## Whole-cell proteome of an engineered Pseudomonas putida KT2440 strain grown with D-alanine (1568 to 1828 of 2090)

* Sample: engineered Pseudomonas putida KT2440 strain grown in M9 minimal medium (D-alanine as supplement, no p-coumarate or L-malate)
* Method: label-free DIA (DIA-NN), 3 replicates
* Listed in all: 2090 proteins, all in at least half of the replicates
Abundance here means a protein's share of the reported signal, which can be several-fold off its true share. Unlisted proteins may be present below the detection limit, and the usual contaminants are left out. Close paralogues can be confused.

Rank	Gene name	Protein name	Share (ppm)	Detected in
1568	PP_4563	S1 motif domain-containing protein	30	3/3
1569	yfiH	Purine nucleoside phosphorylase	30	3/3
1570	peaD	Quinohemoprotein amine dehydrogenase, beta subunit	30	3/3
1571	PP_0052	Beta-lactamase domain protein, putative hydrolase	30	3/3
1572	gad		30	3/3
1573	PP_2264	Sugar ABC transporter, periplasmic sugar-binding protein	30	3/3
1574	yajO	2-carboxybenzaldehyde reductase	30	3/3
1575	ybgJ	Allophanate hydrolase subunit	30	3/3
1576	trpF	N-(5'-phosphoribosyl)anthranilate isomerase	30	3/3
1577	PP_4063	Long-chain-fatty-acid-CoA ligase	30	3/3
1578	PP_1717	Uncharacterized protein	30	3/3
1579	PP_0619	Branched-chain amino acid ABC transporter, periplasmic amino acid-binding protein	30	3/3
1580	xenA	XenA	30	3/3
1581	tatD	Mg-dependent cytoplasmic DNase / RNase	30	3/3
1582	PP_0978	DNA polymerase III subunit chi	29	3/3
1583	PP_2745	Universal stress protein family	29	3/3
1584	PP_4707	OsmY-related protein	29	3/3
1585	PP_1792	Glycosyl transferase, group 2 family protein	29	3/3
1586	yceG	Endolytic murein transglycosylase	29	3/3
1587	paaZ	Oxepin-CoA hydrolase/3-oxo-5,6-dehydrosuberyl-CoA semialdehyde dehydrogenase	29	3/3
1588	erpA	Iron-sulfur cluster insertion protein ErpA	29	3/3
1589	PP_1500	Lipoprotein	29	3/3
1590	lpd3		28	3/3
1591	PP_2907	DNA-binding response regulator	28	3/3
1592	cigR	Integral membrane protein	28	3/3
1593	sbcD	Nuclease SbcCD subunit D	28	3/3
1594	PP_0488	NADP-dependent dehydrogenase HI_1430	28	3/3
1595	PP_2059	UPF0337 protein PP_2059	28	3/3
1596	cheZ	Protein phosphatase CheZ	28	3/3
1597	waaG	Lipopolysaccharide glucosyltransferase I	28	3/3
1598	nicR	HTH-type transcriptional repressor NicR	28	3/3
1599	cobI	Precorrin-2 C(20)-methyltransferase	27	3/3
1600	PP_1648	Uncharacterized protein	27	3/3
1601	cheB1	Protein-glutamate methylesterase/protein-glutamine glutaminase of group 1 operon	27	3/3
1602	ccmF	Holocytochrome c synthetase	27	3/3
1603	PP_0804	Protein secretion ABC efflux system, permease and ATP-binding protein	27	3/3
1604	PP_1642	DNA-3-methyladenine glycosylase I	27	3/3
1605	PP_4306	S-adenosylmethionine-dependent methyltransferase domain-containing protein	27	3/3
1606	murU	N-acetylmuramate alpha-1-phosphate uridylyltransferase	27	3/3
1607	thiI	tRNA sulfurtransferase	27	3/3
1608	acd	3-sulfinopropanoyl-CoA desulfinase	27	3/3
1609	paaX	DNA-binding transcriptional repressor PaaX(Phenylacetyl-CoA)	27	3/3
1610	PP_1898	MotA/TolQ/ExbB proton channel family protein	27	3/3
1611	PP_2147	Peptidoglycan-binding protein CsiV	27	3/3
1612	potI		27	3/3
1613	PP_0983	LPS export ABC transporter permease LptG	27	3/3
1614	PP_4836	Copper chaperone PCu(A)C	26	3/3
1615	gltR-II	DNA-binding response regulator	26	3/3
1616	PP_2165	Response regulator	26	3/3
1617	PP_0091	Lipoprotein	26	3/3
1618	dgt	Deoxyguanosinetriphosphate triphosphohydrolase-like protein	26	3/3
1619	PP_2190	Uncharacterized protein	26	3/3
1620	PP_1152	Membrane fusion efflux protein	26	3/3
1621	PP_2540	Oxidoreductase, short-chain dehydrogenase/reductase family	26	3/3
1622	yrfG	Purine nucleotidase	26	3/3
1623	PP_3757	Chemotaxis protein CheY	26	3/3
1624	PP_0994	RNA polymerase sigma factor	26	3/3
1625	Nuh	Ribonucleoside hydrolase	26	3/3
1626	PP_4761	Hydrolase, haloacid dehalogenase-like family	26	3/3
1627	smc	Chromosome partition protein Smc	26	3/3
1628	queC	7-cyano-7-deazaguanine synthase	26	3/3
1629	PP_1498	Lipoprotein	26	3/3
1630	PP_1633	Quorum-sensing-regulated virulence factor	26	3/3
1631	cheR2	Chemotaxis protein methyltransferase Cher2	26	3/3
1632	PP_0064	Uncharacterized protein	25	3/3
1633	hglS	2-oxoadipate dioxygenase/decarboxylase	25	3/3
1634	PP_2201	Hydrolase, alpha/beta fold family	25	3/3
1635	PP_1026	Peptidase, M23/M37 family	25	3/3
1636	atoB	3-oxoadipate CoA-transferase	25	3/3
1637	ybeY	Endoribonuclease YbeY	25	3/3
1638	csiR	DNA-binding transcriptional repressor	25	3/3
1639	PP_4916	Esterase	25	3/3
1640	PP_4277	Transcriptional regulator, GntR family	25	3/3
1641	PP_3509	Bleomycin resistance protein	25	3/3
1642	PP_3593	Amino acid ABC transporter, periplasmic binding protein	25	3/3
1643	PP_2325	2-dehydropantoate 2-reductase	24	3/3
1644	dctP	TRAP dicarboxylate transporter, DctP subunit	24	3/3
1645	PP_5249	Transcriptional regulator, LysR family	24	3/3
1646	bolA	DNA-binding transcriptional dual regulator	24	3/3
1647	PP_1775	Metallo-beta-lactamase family protein	24	3/3
1648	PP_3779	Transcriptional regulator, LysR family	24	3/3
1649	mgtE	Magnesium transporter MgtE	24	3/3
1650	PP_2153	PilZ domain-containing protein	24	3/3
1651	PP_3406	Acetyltransferase, GNAT family	24	3/3
1652	PP_4988	Chemotaxis protein CheA	24	3/3
1653	PP_1878	Uncharacterized protein	24	3/3
1654	PP_2568	Ring-cleaving dioxygenase	24	3/3
1655	PP_0595	Transcriptional regulator, LysR family	24	3/3
1656	PP_4906	HDOD domain-containing protein	24	3/3
1657	rlmH	Ribosomal RNA large subunit methyltransferase H	24	3/3
1658	yjbB	Na+/Pi-cotransporter	23	3/3
1659	PP_3364	histidine kinase	23	3/3
1660	mqsA	Antitoxin of the type II toxin-antitoxin MqsRA system and DNA-binding transcriptional repressor	23	3/3
1661	hemA	Glutamyl-tRNA reductase	23	3/3
1662	PP_2882	2-hydroxychromene-2-carboxylate isomerase	23	3/3
1663	PP_2354	histidine kinase	23	3/3
1664	hsdS	Type I restriction-modification system, S subunit	23	3/3
1665	PP_1067	C4-dicarboxylate transport sensor protein DctB	23	3/3
1666	PP_4163	DUF4892 domain-containing protein	23	3/3
1667	aceK	Isocitrate dehydrogenase kinase/phosphatase	23	3/3
1668	PP_4994	TonB C-terminal domain-containing protein	23	3/3
1669	rbsD	D-ribose pyranase	23	3/3
1670	PP_3598	gamma-glutamyl-gamma-aminobutyrate hydrolase	22	3/3
1671	rppH	RNA pyrophosphohydrolase	22	3/3
1672	PP_3096	Type VI secretion system baseplate subunit TssG	22	3/3
1673	PP_4601	Transcriptional regulator, LysR family	22	2/3
1674	PP_1516	RND membrane fusion protein	22	3/3
1675	dnaQ	DNA polymerase III subunit epsilon	22	3/3
1676	PP_2533	D-isomer specific 2-hydroxyacid dehydrogenase family protein	22	3/3
1677	arcD		22	3/3
1678	mrdA-II	Peptidoglycan D,D-transpeptidase MrdA	22	2/3
1679	PP_1852	Enoyl-[acyl-carrier-protein] reductase (NADPH, B-specific)	21	3/3
1680	PP_3691	DNA helicase-related protein	21	3/3
1681	rsmE	Ribosomal RNA small subunit methyltransferase E	21	3/3
1682	PP_3139	Glycosyl transferase, group 1 family protein	21	3/3
1683	PP_5202	Cell division protein ZapA	21	3/3
1684	lnt	Apolipoprotein N-acyltransferase	21	3/3
1685	PP_2475	Transcriptional regulator, TetR family	21	3/3
1686	trmL	tRNA (cytidine(34)-2'-O)-methyltransferase	21	3/3
1687	nrdR	Transcriptional repressor NrdR	21	3/3
1688	iscR	DNA-binding transcriptional dual regulator 2Fe-2S cluster IscR	21	3/3
1689	PP_3535	Glutathione hydrolase proenzyme	21	3/3
1690	PP_2601	Transcriptional regulator, IclR family	21	3/3
1691	lolD	Lipoprotein-releasing system ATP-binding protein LolD	21	3/3
1692	PP_0108	Transmembrane protein	21	3/3
1693	PP_1135	Uncharacterized protein	21	3/3
1694	PP_4824	histidine kinase	21	3/3
1695	yehX	Quaternary amine transport ATP-binding protein	21	3/3
1696	PP_3534	Transcriptional regulator, LysR family	21	3/3
1697	PP_2275	Uncharacterized protein	21	3/3
1698	PP_1109	Transcriptional regulator, GntR family	20	3/3
1699	ruvA	Holliday junction branch migration complex subunit RuvA	20	3/3
1700	cobT	Nicotinate-nucleotide--dimethylbenzimidazole phosphoribosyltransferase	20	3/3
1701	hmgC	Maleylacetoacetate isomerase	20	3/3
1702	uhpA	DNA-binding response regulator UhpA	20	3/3
1703	PP_2013	Calcineurin-like phosphoesterase domain-containing protein	20	2/3
1704	PP_1183	Enterobactin synthase component D	20	3/3
1705	fdx	2Fe-2S ferredoxin	20	3/3
1706	PP_1738	Serine/threonine protein kinase	20	3/3
1707	PP_2870	Spermidine/putrescine-binding periplasmic protein	20	3/3
1708	cobJ	Precorrin-3B C17-methyltransferase	20	3/3
1709	pdxB	Erythronate-4-phosphate dehydrogenase	20	3/3
1710	hutG	N-formylglutamate deformylase	20	3/3
1711	PP_0053	Sulfide:quinone oxidoreductase	20	3/3
1712	PP_4177	Pirin family protein	20	3/3
1713	PP_2884	XRE family transcriptional regulator	20	3/3
1714	nudJ	Phosphatase NudJ	20	3/3
1715	grxC	Glutaredoxin	20	3/3
1716	PP_3156	Universal stress protein family	19	3/3
1717	phoB	Phosphate regulon transcriptional regulatory protein PhoB	19	2/3
1718	rbsK	Ribokinase	19	3/3
1719	PP_0772	Metallo-beta-lactamase family protein	19	3/3
1720	PP_4164	Alpha/beta hydrolase	19	3/3
1721	PP_1459	CBS domain protein	19	3/3
1722	PP_1113	cysteine synthase	19	3/3
1723	PP_4602	Transcriptional regulator, AraC family	19	3/3
1724	PP_1262	LysR family transcriptional regulator	19	3/3
1725	maf-1	dTTP/UTP pyrophosphatase	19	3/3
1726	PP_0076	Choline betaine-binding protein	19	3/3
1727	yqhD	Alcohol dehydrogenase, NAD(P)-dependent	19	2/3
1728	sdhE	FAD assembly factor SdhE	19	3/3
1729	PP_5105	Sulfur carrier protein ThiS	19	3/3
1730	PP_3135	Glycosyl transferase	19	3/3
1731	PP_3087	UvrABC system protein A	19	3/3
1732	PP_3706	ATP-grasp fold RimK-type domain-containing protein	19	3/3
1733	PP_4996	Putative pre-16S rRNA nuclease	19	3/3
1734	PP_0345	Heptose kinase WapP	18	3/3
1735	msrB	Peptide methionine sulfoxide reductase MsrB	18	3/3
1736	trmD	tRNA (guanine-N(1)-)-methyltransferase	18	3/3
1737	PP_1359	Membrane protein FxsA	18	3/3
1738	dsbC	Thiol:disulfide interchange protein	18	3/3
1739	PP_3934	Transcriptional regulator, LysR family	18	3/3
1740	lldD	L-lactate dehydrogenase	18	3/3
1741	PP_4732	Coenzyme Q-binding protein COQ10 START domain-containing protein	18	3/3
1742	PP_3995	Sulfurtransferase complex subunit TusB	18	3/3
1743	PP_2474	Glutathione S-transferase family protein	18	3/3
1744	PP_3445	DUF1173 domain-containing protein	18	2/3
1745	PP_2700	Glutathione-dependent peroxiredoxin	18	3/3
1746	PP_2223	Uncharacterized protein	18	3/3
1747	yqeF	Acetyl-CoA acetyltransferase	18	3/3
1748	dnaG	DNA primase	18	3/3
1749	lolB	Outer-membrane lipoprotein LolB	18	3/3
1750	degS	Quality control serine endoprotease DegS	18	3/3
1751	PP_4173	Sensory/regulatory protein RpfC	18	3/3
1752	PP_2989	NADP-dependent 3-hydroxy acid dehydrogenase YdfG	18	3/3
1753	PP_0695	Uncharacterized protein	18	3/3
1754	flgM	Negative regulator of flagellin synthesis	17	3/3
1755	ndh	NADH dehydrogenase	17	3/3
1756	PP_4685	TfoX C-terminal domain-containing protein	17	3/3
1757	sad-I	NAD+-dependent succinate semialdehyde dehydrogenase	17	2/3
1758	pucL	2-oxo-4-hydroxy-4-carboxy-5-ureidoimidazoline decarboxylase	17	3/3
1759	rlpA	Endolytic peptidoglycan transglycosylase RlpA	17	3/3
1760	PP_2806	Transcriptional regulator, TetR family	17	3/3
1761	recD	RecBCD enzyme subunit RecD	17	3/3
1762	PP_3968	histidine kinase	17	3/3
1763	PP_1245	SH3b domain-containing protein	17	2/3
1764	PP_5122	Oxidoreductase, GMC family	17	3/3
1765	PP_1078	ABC transporter, ATP-binding protein	17	3/3
1766	rarA	Replication-associated recombination protein A	17	3/3
1767	PP_4548	Oxidoreductase	17	3/3
1768	PP_5133	DUF2868 domain-containing protein	17	2/3
1769	fcs	Feruloyl-CoA-synthetase	17	2/3
1770	PP_1119	UPF0225 protein PP_1119	17	3/3
1771	PP_2326	Universal stress protein	16	2/3
1772	PP_0521	Uncharacterized protein	16	3/3
1773	PP_1146	Lipoprotein	16	3/3
1774	PP_1218	Acyl-CoA thioesterase	16	3/3
1775	PP_4249	KANL3/Tex30 alpha/beta hydrolase-like domain-containing protein	16	3/3
1776	PP_1822	GST N-terminal domain-containing protein	16	3/3
1777	PP_4689	Heme/hemin ABC transporter, periplasmic heme/hemin-binding protein	16	3/3
1778	PP_3732	Enoyl-CoA hydratase/isomerase family protein	16	3/3
1779	PP_1980	Acyl-CoA thioesterase	16	3/3
1780	fdhE	Protein FdhE homolog	16	3/3
1781	PP_5404	Transposition protein, TnsC-related protein	16	2/3
1782	PP_4579	Transcriptional regulator, LysR family	16	3/3
1783	mdtA	Multidrug efflux transport system-putative membrane fusion protein	16	3/3
1784	PP_2032	ATPase	16	3/3
1785	cheA	Chemotaxis protein CheA	16	3/3
1786	PP_3033	Transcriptional repressor, CI/C2 family	16	3/3
1787	msrC	Free methionine-(R)-sulfoxide reductase	16	3/3
1788	PP_2387	SGNH/GDSL hydrolase family protein	16	3/3
1789	PP_2296	MarR family transcriptional regulator	16	3/3
1790	PP_2893	Translocation and assembly module TamB C-terminal domain-containing protein	16	3/3
1791	PP_3525	FAD/FMN-containing dehydrogenase	15	3/3
1792	dsrE		15	3/3
1793	PP_0696	Energy transducer TonB	15	3/3
1794	PP_2912	non-specific serine/threonine protein kinase	15	3/3
1795	nuoA	NADH-quinone oxidoreductase subunit A	15	3/3
1796	mlaE	Intermembrane phospholipid transport system permease protein MlaE	15	3/3
1797	argC2	N-acetyl-gamma-glutamyl-phosphate reductase 2	15	3/3
1798	PP_2103	Uncharacterized protein	15	3/3
1799	PP_0408	Hydrolase or acyltransferase	15	3/3
1800	ydiU	Protein nucleotidyltransferase YdiU	15	3/3
1801	aroQ1	3-dehydroquinate dehydratase 1	15	3/3
1802	scpC	Propionyl-CoA:succinate CoA transferase	15	2/3
1803	PP_2277	Uncharacterized protein	15	3/3
1804	queF	NADPH-dependent 7-cyano-7-deazaguanine reductase	15	3/3
1805	PP_2865	Transcriptional regulator, LysR family	15	3/3
1806	atpE	ATP synthase subunit c	15	3/3
1807	PP_1934	Uncharacterized protein	15	3/3
1808	PP_3236	Lipoprotein OprI	15	3/3
1809	PP_5126	HDOD domain-containing protein	15	3/3
1810	PP_2332	Retropepsin-like aspartic endopeptidase domain-containing protein	15	2/3
1811	PP_0281	Amino acid ABC transporter, permease protein	14	3/3
1812	PP_0616	Branched-chain amino acid ABC transporter, ATP binding protein	14	3/3
1813	tolA	Colicin S4 and filamentous phage transport system	14	3/3
1814	ybbA	ABC transporter-ATP binding subunit	14	3/3
1815	rep	ATP-dependent DNA helicase Rep	14	3/3
1816	PP_0544	Ethanolamine transporter	14	3/3
1817	sad-II	NAD+-dependent succinate semialdehyde dehydrogenase	14	3/3
1818	PP_1504	Pilin assembly protein	14	3/3
1819	yacG	DNA gyrase inhibitor YacG	14	3/3
1820	nnrD	ADP-dependent (S)-NAD(P)H-hydrate dehydratase	14	3/3
1821	hutU	Urocanate hydratase	14	3/3
1822	holC	DNA polymerase III subunit chi	14	3/3
1823	PP_0085	DUF883 domain-containing protein	14	3/3
1824	PP_0244	Thioesterase domain-containing protein	14	3/3
1825	PP_4543	N-acetyltransferase	14	3/3
1826	PP_2037	Aldolase	14	3/3
1827	PP_4860	Mannose-6-phosphate isomerase	14	2/3
1828	PP_3105	Uncharacterized protein	14	3/3